**D-aminoacyl-tRNA deacylase (DTD2) in Sus scrofa**

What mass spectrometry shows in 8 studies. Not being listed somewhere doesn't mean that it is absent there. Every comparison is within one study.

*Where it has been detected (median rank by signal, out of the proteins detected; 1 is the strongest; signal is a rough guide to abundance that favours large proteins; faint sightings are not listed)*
  pancreas: rank 1300 of 6500 (2 studies, 1000 to 1600)
  stomach pylorus: rank 1100 of 3000 (1 study)
  cecum: rank 1700 of 3500 (1 study)
  pancreatic ductal organoids: rank 3200 of 8300 (1 study)
  liver: rank 2900 of 5600 (1 study)
  lung: rank 3000 of 4600 (1 study)
  pituitary gland: rank 3600 of 6400 (1 study)
  lung: rank 4000 of 6100 (1 study)